Homo sapiens MRPL15 Large ribosomal subunit protein uL15m (entries 1 to 266 of 798)

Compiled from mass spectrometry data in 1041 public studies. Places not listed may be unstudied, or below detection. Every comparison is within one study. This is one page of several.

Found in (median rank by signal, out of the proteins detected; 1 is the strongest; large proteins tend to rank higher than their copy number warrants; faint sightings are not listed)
choroid plexus organoids; #370 of 6300 (1 study)
lung microvascular endothelial cells; #360 of 4600 (1 study)
SW1710 cells; #380 of 2500 (1 study)
VM-Cub-1 cells; #380 of 2400 (1 study)
RC-K8 cells; #740 of 7800 (1 study)
intestine; #450 of 2600 (1 study)
HBLAK cells; #470 of 2400 (1 study)
tumor pericytes; #740 of 5600 (1 study)
LS180 cells; #1000 of 11000 (1 study)
KM12 cells; #750 of 5500 (2 studies, 520 to 990)
proximal tubular epithelial cells; #820 of 6400 (1 study)
SU.86.86 cells; #980 of 7900 (1 study)
A431 cells; #980 of 7900 (3 studies, 970 to 1700)
Hs 578T cells; #840 of 5600 (2 studies, 660 to 1000)
H441 cells; #1000 of 7700 (2 studies, 690 to 1300)
NCI-H660 cells; #1100 of 9500 (1 study)
low-grade serous ovarian carcinoma cell lines; #880 of 5500 (1 study)
KYSE-270 cells; #1100 of 8300 (1 study)
SK-N-SH cells (Homo sapiens with Severe acute respiratory syndrome coronavirus 2); #840 of 4600 (1 study)
patient-derived tumoroids; #1000 of 6600 (1 study)
MEL202 R625G-DEG cells; #1100 of 7900 (1 study)
PEO1 cells; #1000 of 6300 (1 study)
PSN1 cells; #1200 of 8900 (1 study)
EGI-1 cells; #980 of 5800 (1 study)
SW1463 cells; #1200 of 8600 (1 study)
BE(2)-C cells; #960 of 5400 (2 studies, 870 to 1000)
HFFF-TERT fibroblasts (Homo sapiens with human cytomegalovirus); #990 of 5800 (1 study)
induced hepatocytes; #1000 of 5900 (1 study)
iPSC-derived endothelial cells; #1100 of 6700 (1 study)
293T cells (Homo sapiens with Severe acute respiratory syndrome coronavirus 2); #1200 of 7600 (1 study)
prostate cancer organoids; #1100 of 7100 (1 study)
VL-17A cells; #1100 of 6100 (1 study)
NUGC-4 cells; #670 of 2300 (1 study)
QBI-293 cells; #1200 of 7000 (1 study)
RD cells; #1200 of 7700 (2 studies, 780 to 1700)
RH36 cells; #920 of 4300 (1 study)
22Rv1 cells; #1000 of 5100 (9 studies, middle half 920 to 1600)
lung endothelial cells; #1300 of 8500 (1 study)
occipital artery; #930 of 4200 (1 study)
Calu-3 cells; #1200 of 7400 (2 studies, 1100 to 1400)
OV231 cells; #1200 of 7200 (1 study)
HL-60 cells; #1100 of 5400 (5 studies, 840 to 1800)
SK-N-BE(2) cells; #1200 of 6600 (2 studies, 1000 to 1300)
brain endothelial cells; #1300 of 8500 (1 study)
VCaP cells; #1200 of 6300 (2 studies, 960 to 1400)
aortic endothelial cells; #1400 of 8600 (1 study)
TT cells; #1300 of 8100 (1 study)
kidney endothelial cells; #1400 of 8500 (1 study)
bone marrow plasma cells; #1100 of 4900 (2 studies, 300 to 1800)
hESC-derived organoids; #1300 of 7200 (1 study)
Huh7 cells (Homo sapiens with MERS coronavirus); #1300 of 6900 (1 study)
pericytes; #1300 of 6500 (1 study)
Huh7 cells (Homo sapiens with Severe acute respiratory syndrome coronavirus 2); #1200 of 5900 (2 studies, 1100 to 1300)
endothelial colony forming cells; #1400 of 8300 (1 study)
RT-112 cells; #800 of 2600 (1 study)
SCaBER cells; #1200 of 5400 (1 study)
prostate cancer cells; #1400 of 7100 (3 studies, 530 to 1700)
rectal cancer; #1000 of 4000 (1 study)
MKN45 cells; #800 of 2400 (1 study)
MD55A3 cells; #1400 of 7700 (1 study)
glioma stem cells; #1400 of 7000 (3 studies, 1200 to 2900)
GSC456 glioblastoma stem cells; #1400 of 7000 (1 study)
neural stem cells; #1600 of 8400 (2 studies, 1200 to 1900)
stem cell-derived cerebral organoids; #1300 of 5600 (1 study)
IMR-90 cells; #1500 of 7500 (1 study)
SW620 cells; #1400 of 6500 (5 studies, 930 to 2500)
CD4+ T cells; #1500 of 7700 (2 studies, 1200 to 1800)
liver endothelial cells; #1600 of 8400 (1 study)
HSC-6 cells; #980 of 3200 (1 study)
A549 cells (Homo sapiens with Influenza A virus); #1500 of 7100 (4 studies, 1100 to 1800)
induced pluripotent stem cells; #1500 of 7300 (17 studies, middle half 1300 to 2100)
cholangiocytes; #1500 of 7500 (1 study)
iPSC-derived astrocytes; #1400 of 6800 (4 studies, 760 to 1500)
SK-MEL-28 cells; #1500 of 7000 (2 studies, 1200 to 1700)
BT-474 cells; #1300 of 5800 (4 studies, 1100 to 3000)
D283 Med cells; #1700 of 9600 (1 study)
U-87 MG cells; #1300 of 5200 (4 studies, 660 to 2000)
C3A cells; #1000 of 3400 (1 study)
LNCaP cells; #1200 of 5000 (8 studies, middle half 990 to 1800)
embryonic stem cells; #1500 of 7100 (6 studies, 690 to 1900)
SH-SY5Y cells; #1600 of 7500 (13 studies, middle half 1300 to 2100)
articular chondrocytes; #1500 of 7200 (1 study)
NCI-H929 cells; #1700 of 8500 (1 study)
SK-N-SH cells; #1000 of 3300 (1 study)
MEG-01 cells; #1500 of 7300 (2 studies, 950 to 2100)
HK-2 cells; #1200 of 4600 (2 studies, 850 to 1600)
HepG2 cells; #1400 of 5800 (21 studies, middle half 1100 to 1700)
SNU-387 cells; #1400 of 6300 (2 studies, 980 to 1900)
SK-N-BE(2)-C cells; #1300 of 4700 (1 study)
Huh7 cells; #1600 of 7400 (9 studies, middle half 1400 to 1900)
pericytes (Homo sapiens with Severe acute respiratory syndrome coronavirus 2); #1500 of 6500 (1 study)
blood outgrowth endothelial cells; #1700 of 8300 (1 study)
BLM cells; #1600 of 7700 (1 study)
HLE-B3 cells; #1200 of 4600 (1 study)
oral squamous cell carcinoma; #1200 of 4600 (1 study)
iPSC-derived macrophages; #1600 of 7200 (2 studies, 1000 to 2100)
cardiac endothelial cells; #1700 of 8400 (1 study)
TEX cells; #1500 of 6800 (1 study)
medulloblastoma tumor; #1700 of 8300 (1 study)
SK-MEL-147 cells; #1600 of 8000 (1 study)
HMC3 cells; #1700 of 8100 (2 studies, 1000 to 2300)
JJN-3 cells; #1700 of 8400 (1 study)
adipocytes; #1000 of 3000 (1 study)
NB1 cells; #1700 of 8300 (2 studies, 1300 to 2100)
urothelial tumor cells; #1100 of 3700 (1 study)
SK-N-BE(2) cells (Homo sapiens with Human alphaherpesvirus 3); #1400 of 5600 (1 study)
MCF10A cells; #1400 of 6000 (8 studies, middle half 1300 to 1900)
colon cancer cells; #1500 of 6100 (1 study)
SNU-C5 cells (Homo sapiens with Escherichia coli); #1800 of 9100 (1 study)
induced neurons; #1600 of 7600 (3 studies, 1400 to 2200)
HUVEC; #1500 of 6300 (6 studies, 930 to 2400)
Panc 10.05 cells; #1400 of 5500 (1 study)
KMS-34 cells; #1300 of 4700 (1 study)
OVCAR-3 cells; #1600 of 7300 (3 studies, 1300 to 2700)
MDA-MB-468 cells; #1400 of 5600 (5 studies, 1300 to 2200)
A549 cells (Homo sapiens with Influenza B virus); #1400 of 5300 (1 study)
limbal epithelial stem cells; #1200 of 4100 (1 study)
bladder cancer cell lines; #1300 of 4900 (1 study)
lymphoma cell lines; #1800 of 9100 (1 study)
ChiPS4 cells; #1200 of 3900 (1 study)
SK-N-SH cells (Homo sapiens with Japanese encephalitis virus); #1100 of 3200 (1 study)
A549 cells (Homo sapiens with Human adenovirus C serotype 5); #1400 of 5600 (1 study)
kidney tubules; #1400 of 5000 (1 study)
glioblastoma primary cells; #1100 of 3200 (1 study)
temporal artery; #1300 of 4200 (1 study)
CD4+CCR6+ T cells; #1400 of 5000 (1 study)
SK-N-SH cells (Homo sapiens with West Nile virus); #1100 of 3200 (1 study)
1411H cells; #890 of 2100 (1 study)
fibroblasts (Homo sapiens with Human betaherpesvirus 5); #1600 of 6900 (1 study)
H1299 cells; #1700 of 7300 (3 studies, 820 to 2600)
diffuse intrinsic pontine glioma cells; #1000 of 2600 (1 study)
pericytes (Homo sapiens with Human immunodeficiency virus 1 with Severe acute respiratory syndrome coronavirus 2); #1600 of 6500 (1 study)
telencephalic organoids; #1500 of 5900 (1 study)
hTERT RPE-1 cells; #1700 of 7100 (3 studies, 1500 to 2600)
LNCaP AI cells; #1600 of 6700 (1 study)
brainstem organoids; #1100 of 3000 (1 study)
coronary artery endothelial cells; #1400 of 4700 (3 studies, 1100 to 2000)
craniopharyngioma; #1400 of 5300 (1 study)
LS174T cells; #1400 of 4700 (2 studies, 1100 to 1700)
451Lu cells; #1200 of 4000 (1 study)
skin organoid epidermis; #1700 of 7100 (1 study)
HSMM-C3 cells; #1300 of 4100 (1 study)
LS1034 cells; #1800 of 7900 (1 study)
SNU-C5 cells; #1800 of 8000 (1 study)
RPMI-8226 cells; #1400 of 4900 (3 studies, 670 to 1800)
OE19 cells; #1100 of 3200 (1 study)
WM239A cells; #1700 of 7200 (1 study)
A549-hACE2 cells; #1700 of 6700 (1 study)
PNT1A cells; #1500 of 5300 (1 study)
Calu-3 cells (Homo sapiens with Severe acute respiratory syndrome coronavirus 2); #1800 of 7400 (4 studies, 1400 to 2700)
1321N1 cells; #2100 of 11000 (1 study)
HCT116 cells; #1500 of 5400 (32 studies, middle half 1300 to 2000)
THP-1 macrophages (Homo sapiens with Vaccinia virus); #1800 of 7200 (1 study)
NCI-H23 cells; #1600 of 6100 (2 studies, 1100 to 2100)
astrocytes (Homo sapiens with Human immunodeficiency virus 1 with Severe acute respiratory syndrome coronavirus 2); #1600 of 5600 (1 study)
H1792 cells; #1100 of 2900 (1 study)
valve interstitial cells; #1800 of 7600 (1 study)
A549-hACE2 cells (Homo sapiens with Severe acute respiratory syndrome coronavirus 2); #1700 of 6700 (1 study)
iPSC-derived neurons; #1700 of 6900 (5 studies, 1200 to 3300)
iPSC-derived cardiomyocytes; #1400 of 4600 (6 studies, 1100 to 2000)
SUM159PT cells; #1600 of 5600 (4 studies, 1500 to 2100)
neural progenitor cells; #1800 of 7300 (3 studies, 1000 to 3100)
Caco-2 cells; #1600 of 5700 (4 studies, 1400 to 3000)
Ishikawa cells; #1500 of 5400 (2 studies, 920 to 2200)
293T cells; #1600 of 5400 (2 studies, 1100 to 2000)
T-REx-293 cells; #1800 of 7100 (2 studies, 1400 to 2100)
astrocytes (Homo sapiens with Severe acute respiratory syndrome coronavirus 2); #1600 of 5600 (1 study)
OECM-1 cells; #1700 of 6700 (1 study)
MCF-7 cells; #1600 of 5600 (24 studies, middle half 1200 to 2200)
ERα-CALUX cells; #1500 of 4700 (1 study)
Caco-2 cells (Homo sapiens with Severe acute respiratory syndrome coronavirus 2); #1500 of 5100 (4 studies, 1100 to 2500)
cardiac microtissue; #1200 of 3300 (1 study)
SW480 cells; #1800 of 6700 (8 studies, middle half 1400 to 2400)
THP-1 cells (Homo sapiens with Semliki Forest virus); #1500 of 4900 (1 study)
colon goblet cells; #1800 of 6800 (1 study)
SCC-25 cells; #1200 of 3300 (1 study)
A549 cells; #1700 of 6300 (27 studies, middle half 1300 to 2100)
N/TERT-1 keratinocytes; #1800 of 6900 (1 study)
HEK293 cells; #1700 of 6400 (41 studies, middle half 1400 to 2100)
osteosarcoma cells; #1800 of 7100 (1 study)
H9 embryonic stem cells; #1500 of 4600 (1 study)
HCC1937 cells; #1400 of 4100 (1 study)
SW48 cells; #1300 of 3400 (1 study)
BT-20 cells; #1700 of 6000 (2 studies, 1400 to 2000)
kidney tubular epithelial cells; #2100 of 9200 (1 study)
monocyte-derived macrophages; #1700 of 5800 (5 studies, 970 to 2500)
OCI-Ly1 cells; #2000 of 7900 (1 study)
HUVEC-CS cells; #1700 of 5900 (1 study)
acute myeloid leukemia cells; #1400 of 4300 (1 study)
glioblastoma cells; #1800 of 6400 (5 studies, 1500 to 2800)
AC16 cells (Homo sapiens with Severe acute respiratory syndrome coronavirus 2); #1500 of 4400 (1 study)
HFE145 cells; #1100 of 2400 (1 study)
giant cell tumor of bone cells; #1900 of 7000 (1 study)
gastric cancer cell lines; #1900 of 7500 (1 study)
right atrium; #1600 of 5200 (2 studies, 1600 to 1700)
HT-29 cells; #1900 of 6800 (5 studies, 340 to 3800)
LUHMES cells; #1500 of 4700 (2 studies, 1300 to 1800)
HEK293 Flp-In cells; #2100 of 8400 (1 study)
pancreatic cancer cells; #1800 of 6300 (3 studies, 930 to 2200)
microglia; #1900 of 7200 (1 study)
NBL-S cells; #1400 of 3900 (1 study)
MM.1S cells; #1700 of 5600 (8 studies, middle half 1500 to 1800)
skin tumor; #1800 of 6500 (1 study)
mobilized peripheral blood CD34+ cells; #2100 of 8300 (1 study)
naive pluripotent stem cells; #1500 of 4300 (1 study)
PLB-985 cells; #1800 of 5900 (1 study)
Ramos cells; #1500 of 4500 (5 studies, 1300 to 2000)
iPSC-derived cardioids; #1600 of 4600 (1 study)
MOLM-13 cells; #1800 of 5800 (3 studies, 1100 to 2500)
Huh1 cells; #1800 of 5900 (2 studies, 1100 to 2400)
TIG-3 cells; #1900 of 6700 (1 study)
NCI-H1975 cells; #1700 of 5500 (2 studies, 1600 to 1800)
mesenchymal stem cells; #1900 of 6800 (3 studies, 1500 to 2600)
fibroblasts; #1900 of 6800 (5 studies, 1400 to 2400)
HEK293T cells (Homo sapiens with Severe acute respiratory syndrome coronavirus 2); #1700 of 5200 (1 study)
MDA-MB-231-LM2 cells; #1700 of 5600 (1 study)
pancreatic cancer cell lines; #1400 of 3500 (1 study)
Expi293F cells; #1400 of 3400 (1 study)
T47D cells; #1500 of 4300 (8 studies, middle half 1400 to 1700)
keratinocytes; #1500 of 4200 (4 studies, 1300 to 2200)
NCI-H292 cells; #1000 of 2000 (1 study)
DKFZ-BT40 cells; #1800 of 5600 (1 study)
MV4-11 cells; #1900 of 6300 (6 studies, 780 to 2200)
SU-DIPGXIII cells; #1200 of 2600 (1 study)
HPAC cells; #1500 of 4300 (2 studies, 1500 to 1600)
BxPC-3 cells; #1400 of 3400 (2 studies, 1300 to 1400)
SeAx cells; #1400 of 3500 (1 study)
U1 cells (Homo sapiens with Human immunodeficiency virus 1); #1900 of 6400 (1 study)
Huh7 cells (Homo sapiens with SARS coronavirus); #1900 of 6500 (1 study)
endothelial cells; #1500 of 4300 (1 study)
cancer-associated fibroblasts; #1900 of 6700 (2 studies, 1700 to 2100)
HT-1080 cells; #1900 of 6600 (4 studies, 1300 to 2200)
HFFF-TERT fibroblasts (Homo sapiens with Human betaherpesvirus 5); #2000 of 7000 (2 studies, 1800 to 2200)
astrocytes; #1600 of 4800 (2 studies, 1500 to 1800)
ACH-3P cells; #1200 of 2600 (1 study)
AsPC-1 cells; #1500 of 4000 (3 studies, 1200 to 1900)
Panc-1 cells; #1900 of 6600 (5 studies, 1100 to 2500)
hepatic progenitor cells; #1400 of 3400 (1 study)
cerebral organoids; #1800 of 5700 (8 studies, middle half 1100 to 2200)
dermal microvascular endothelial cells; #2000 of 6700 (2 studies, 1400 to 2500)
RKO cells; #1800 of 5600 (8 studies, middle half 1400 to 2400)
cultured adipocytes; #1900 of 6000 (1 study)
GP2d cells; #1900 of 6200 (1 study)
UM-UC-3 cells; #1500 of 4100 (2 studies, 640 to 2400)
H4 cells; #1700 of 5100 (1 study)
cultured cancer cells; #2200 of 8300 (1 study)
COR-L24 cells; #2200 of 8500 (1 study)
SK-BR-3 cells; #1600 of 4400 (2 studies, 1300 to 2000)
A-498 cells; #1800 of 5300 (2 studies, 1600 to 2000)
EBC-1 cells; #2000 of 7100 (1 study)
JHOC-5 cells; #2000 of 6900 (2 studies, 1600 to 2400)
Hep3B2.1-7 cells; #2000 of 6600 (1 study)
double-positive cells; #1900 of 5800 (1 study)
trophectoderm-like cells; #2300 of 8600 (1 study)
neurons; #1900 of 5800 (1 study)
myocardium; #1300 of 2800 (1 study)
heart; #1600 of 4300 (2 studies, 1300 to 1900)
NCI-H1568 cells; #2100 of 7200 (1 study)
bone marrow mesenchymal stem cells; #1800 of 5500 (2 studies, 1600 to 2000)
KM12C cells; #2000 of 6800 (1 study)
pancreatic neuroendocrine neoplasm; #2100 of 7000 (1 study)
urothelial tumoroids; #1500 of 3800 (1 study)
NLF cells; #1500 of 3600 (1 study)
LP-1 cells; #2200 of 8100 (1 study)
HK-2 cells (Homo sapiens with Severe acute respiratory syndrome coronavirus 2); #1600 of 4300 (1 study)
BPH1 cells; #980 of 1600 (1 study)